Title: Histamine H1 receptor (HRH1), Homo sapiens [P35367]

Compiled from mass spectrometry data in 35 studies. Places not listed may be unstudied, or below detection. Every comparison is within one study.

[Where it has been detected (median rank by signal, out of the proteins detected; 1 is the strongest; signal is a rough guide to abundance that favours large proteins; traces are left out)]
- proximal tubular epithelial cells  no. 2900 of 6400 (1 study)
- foreskin fibroblasts  no. 3900 of 7200 (1 study)
- BT-549 cells  no. 4100 of 7500 (1 study)
- IMR-90 cells  no. 4200 of 7500 (1 study)
- PSN1 cells  no. 4600 of 8900 (1 study)
- U2OS cells  no. 4700 of 8700 (1 study)
- 1BR3-hTERT cells  no. 4600 of 7400 (1 study)
- MDA-MB-231 cells  no. 5300 of 9300 (3 studies, 5100 to 5500)
- fibroblasts (Homo sapiens with Murine respirovirus)  no. 4800 of 7300 (1 study)
- fibroblasts  no. 4800 of 7300 (1 study)
- LM2 cells  no. 5000 of 7400 (1 study)
- prefrontal cortex  no. 5500 of 8500 (1 study)
- SK-MEL-28 cells  no. 7400 of 11000 (1 study)

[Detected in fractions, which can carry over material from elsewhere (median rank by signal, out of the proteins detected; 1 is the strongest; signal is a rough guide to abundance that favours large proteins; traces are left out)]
- HFFF-TERT fibroblasts, cell surface  no. 390 of 1900 (2 studies, 330 to 440)

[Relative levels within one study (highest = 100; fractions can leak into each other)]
- BT-549 cells 100, HCC1937 cells 13, HCC1569 cells 9, HCC70 cells 8, down to MCF7 cells 4
- BT-549 cells 100, MDA-MB-231 cells 30, HCC1937 cells 18, MDA-MB-453 cells 17, down to HCC2157 cells 14
- fractions of trophectoderm stem cells: extracellular vesicles 100
- fractions of MDA-MB-231 cells: small extracellular vesicles 100, blebbisomes 42, large extracellular vesicles 27, motile vesicles 27

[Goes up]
- BT-549 triple-negative breast cancer cells vs non-tumorigenic MCF-10A cells [human BT-549 breast cancer cells vs human MCF-10A breast epithelial cells]: 3.5× (n=9)
- Torin plus ATR inhibitor vs Torin alone [cultured human cells (FamC set)]: 1.8× (n=4)
- FBL knockdown vs scrambled control, 96 h [cultured human cells]: 1.8× (n=3)
- Torin2 (24 h) vs DMSO [human HMC3 microglial cells]: 2.1× (n=3)
- elesclomol with CuCl2 vs vehicle (DMSO) [human HT-1080 fibrosarcoma cells]: 1.6× (n=3)
- erdafitinib-resistant vs parental [human JMSU1 bladder cancer cells]: 1.7× (n=3)
- ALKAL2 (24 h) vs untreated [human NB1 neuroblastoma cells]: 2.4× (n=2)
- chloroquine vs untreated [small extracellular vesicles from human triple-negative breast cancer cells]: 1.7× (n=3)

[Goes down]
- replicative senescent vs proliferative [NP-40-insoluble fraction of human IMR90 lung fibroblasts]: 1.5× (n=4)
- serum starvation (0.01% FBS, 1 day) vs complete medium [proliferative early-passage human IMR90 lung fibroblasts]: 1.5× (n=3)
- hydrogen peroxide (2 h, lysed 24 h later) vs untreated [proliferative early-passage human IMR90 lung fibroblasts]: 2× (n=3)
- M1 polarization (LPS + IFN-gamma) vs M2 polarization (IL-4 + IL-13) [in vitro polarized macrophages derived from blood monocytes of healthy donors]: quantified only in M2 macrophages (n=3)
- ALKAL2 with lorlatinib vs ALKAL2 alone, 24 h [human NB1 neuroblastoma cells]: 2.5× (n=2)
- RMC-7977 (24 h) vs DMSO [human PANC-1 pancreatic cancer cells]: 2× (n=3)
- RMC-7977 (168 h) vs DMSO [human PANC-1 pancreatic cancer cells]: 2.7× (n=3)

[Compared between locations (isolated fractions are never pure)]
- MoVes vs small EVs [extracellular vesicles from human MDA-MB-231 breast cancer cells]: 3.5× lower (n=3)
- extracellular vesicles vs whole cell lysate [Homo sapiens trophectoderm stem cells]: quantified only in EVs (n=6)

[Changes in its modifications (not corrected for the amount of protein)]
- S230 phosphorylation (P35367): CT45 siRNA vs control siRNA, carboplatin [human 59M ovarian cancer cells]: 2.6× higher (n=4)
- S230 phosphorylation (P35367): cisplatin for 24 h vs untreated, V5-CT45 cells [human OVCAR5 ovarian cancer cells]: 2× lower (n=4)
- S230 phosphorylation (P35367): vvDD-IL2 vaccinia virus infection vs mock [human PANC-1 pancreatic carcinoma cells]: 1.6× lower (n=4)
- S230 phosphorylation (P35367): DYRK1A(WT)-SFB overexpression vs parental [human RPE-1 retinal pigment epithelial cells]: 1.4× higher (n=4)
- S233 phosphorylation (P35367): CT45 siRNA vs control siRNA, untreated [human 59M ovarian cancer cells]: 2× higher (n=4)
- S233 phosphorylation (P35367): CT45 siRNA vs control siRNA, carboplatin [human 59M ovarian cancer cells]: 2.6× higher (n=4)
- S233 phosphorylation (P35367): 10% serum (10 min) vs untreated [human DLD-1 cells]: 23× higher (n=4)
- S233 phosphorylation (P35367): cisplatin for 24 h vs untreated, V5 control cells [human OVCAR5 ovarian cancer cells]: 1.7× lower (n=4)
- S233 phosphorylation (P35367): cisplatin for 24 h vs untreated, V5-CT45 cells [human OVCAR5 ovarian cancer cells]: 1.9× lower (n=4)
- S233 phosphorylation (P35367): USP7 inhibitor (2 h) vs untreated [human retinal pigment epithelial cells]: 1.5× lower (n=3)
- S235 phosphorylation (P35367): vvDD-IL2 vaccinia virus infection vs mock [human PANC-1 pancreatic carcinoma cells]: 1.5× higher (n=4)
- S255 phosphorylation (P35367): 10% serum (10 min) vs untreated [human cardiac myocytes (HCM) in culture]: 3.4× lower (n=4)
- S275 phosphorylation (P35367): erdafitinib-resistant vs parental [human JMSU1 bladder cancer cells]: 4.2× higher (n=3)
- S275 phosphorylation (P35367): vvDD-IL2 vaccinia virus infection vs mock [human PANC-1 pancreatic carcinoma cells]: 1.6× higher (n=4)
- S275 phosphorylation (P35367): okadaic acid vs untreated [human retinal pigment epithelial cells]: 1.4× lower (n=3)
- S277 phosphorylation (P35367): okadaic acid vs untreated [human retinal pigment epithelial cells]: 1.4× lower (n=3)
- S380 phosphorylation (P35367): 10% serum (10 min) vs untreated [human HaCaT cells]: 2.3× higher (n=4)
- S380 phosphorylation (P35367): 10% serum (10 min) vs untreated [human MIA PaCa-2 cells]: 1.6× higher (n=4)